**Rab19 (Ras-related protein Rab-19) in Mus musculus [P35294]**

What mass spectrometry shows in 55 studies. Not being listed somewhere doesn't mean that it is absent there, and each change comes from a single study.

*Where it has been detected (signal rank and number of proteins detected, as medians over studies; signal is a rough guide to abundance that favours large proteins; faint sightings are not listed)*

  alveolar macrophages | no. 1900 of 4000 (1 study)
  natural killer cells | no. 2200 of 4600 (2 studies, 2000 to 2400)
  blood basophils | no. 2000 of 3700 (1 study)
  Th2 cells | no. 2800 of 7100 (1 study)
  blood myeloid cells | no. 2600 of 6000 (1 study)
  NIH-3T3 cells | no. 2800 of 6800 (1 study)
  small intestine epithelium | no. 2400 of 4900 (1 study)
  γδT17 cells | no. 2800 of 6100 (1 study)
  liver-recruited macrophages | no. 2400 of 4600 (1 study)
  small intestine | no. 2900 of 6000 (2 studies, 2400 to 3400)
  colon epithelial cells | no. 3400 of 7300 (2 studies, 2900 to 3900)
  embryonic stem cells | no. 3500 of 7200 (3 studies, 3400 to 5700)
  mast cells | no. 3400 of 6600 (1 study)
  T-cell blasts | no. 2700 of 4100 (1 study)
  CD8+ T cells | no. 3600 of 6900 (6 studies, 2400 to 5200)
  peritoneal macrophages | no. 3500 of 6800 (1 study)
  liver | no. 3800 of 6700 (4 studies, 2700 to 4700)
  MutuDC cells | no. 3900 of 6400 (1 study)
  colon epithelium (Mus musculus with Citrobacter rodentium) | no. 3900 of 6300 (1 study)
  splenic red pulp macrophages | no. 4000 of 6400 (1 study)
  CD4+ T cells | no. 4200 of 7100 (4 studies, 3000 to 4300)
  intestinal epithelial cells | no. 4300 of 7300 (1 study)
  B cells | no. 4200 of 7000 (2 studies, 4200 to 4300)
  pancreatic islets | no. 4700 of 8500 (2 studies, 4200 to 5100)
  bone marrow-derived macrophages | no. 4300 of 7100 (2 studies, 4100 to 4500)
  intestine | no. 4600 of 8000 (1 study)
  large intestine | no. 4400 of 7300 (1 study)
  cytotoxic T cells | no. 4300 of 6800 (3 studies, 4100 to 4400)
  spleen | no. 4700 of 7900 (2 studies, 4300 to 5000)
  MIN6 cells | no. 4900 of 8300 (1 study)
  kidney | no. 4500 of 6600 (1 study)
  ML-1 cells | no. 4600 of 7000 (1 study)
  lung | no. 4700 of 7000 (1 study)
  thymus | no. 5100 of 7900 (2 studies, 5100 to 5200)
  colon | no. 5700 of 8800 (1 study)
  glomeruli | no. 6500 of 9700 (1 study)

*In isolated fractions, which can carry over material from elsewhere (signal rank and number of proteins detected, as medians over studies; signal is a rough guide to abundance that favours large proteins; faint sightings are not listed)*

  bone marrow, cytoplasm | no. 860 of 8000 (1 study)

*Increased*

  Myc knockout vs control, in splenic follicular B cells from mice, sorted and activated in culture with anti-IgM and IL-4 for 24 h: 1.5x (n=3)
  cold (5 °C) vs thermoneutral (30 °C), 3 weeks, in liver of male C57BL/6J mice: 1.5x (n=8)
  bleomycin-induced fibrosis at day 28 vs healthy day 0, in lung tissue of mice: 1.5x (n=4)
  IgE and IL-4 vs untreated, in cultured primary mouse mast cells: 1.5x (n=4)
  cold (5 °C) vs thermoneutral (30 °C), 3 weeks, in subcutaneous white adipose tissue of male C57BL/6J mice: 4.4x (n=5)

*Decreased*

  LPS + IL-4 stimulation vs naive, in primary B cells from mouse lymph nodes, activated in culture: 2.1x (n=3)
  activated vs naive, in primary B cells from mouse lymph nodes: 1.8x (n=3)
  LPS and IL-4 (24 h) vs naive, in CD19+ B cells sorted from lymph nodes of adult C57BL/6 mice: 2.1x (n=3)
  anti-IgM (40 h) vs naive, in B cells purified from lymph nodes of adult C57BL/6 mice: 2x (n=3)
  anti-IgM + anti-CD40 (40 h) vs naive, in B cells purified from lymph nodes of adult C57BL/6 mice: 2.5x (n=3)
  anti-IgM + anti-CD40 + IL-4 (40 h) vs naive, in B cells purified from lymph nodes of adult C57BL/6 mice: 2.4x (n=3)
  anti-IgM + IL-4 (40 h) vs naive, in B cells purified from lymph nodes of adult C57BL/6 mice: 1.6x (n=3)
  CD3/CD28 activation for 24 h vs non-stimulated, empty vector, in primary CD4+ T cells from mice transduced with an empty vector: 1.5x (n=4)
  CD3/CD28 stimulation for 48 h vs not stimulated, Foxk1 knockout, in CD8+ T cells from wild-type mice: 3.7x (n=4)
  hepatocyte-specific Atg7 knockout vs control, in cytoplasmic fraction of livers from 3-month-old C57BL/6 mice: 24x
  Tmed6 knockdown vs control, in mouse MIN6 pancreatic beta-cells: 1.6x (n=4)

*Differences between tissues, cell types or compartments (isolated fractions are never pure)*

  villi vs crypts, both pair-fed, in Mus musculus: 2.4x higher (n=7)
  exosomes vs parental cell lysate, in Mus musculus T-cell blasts: 2.1x higher (n=3)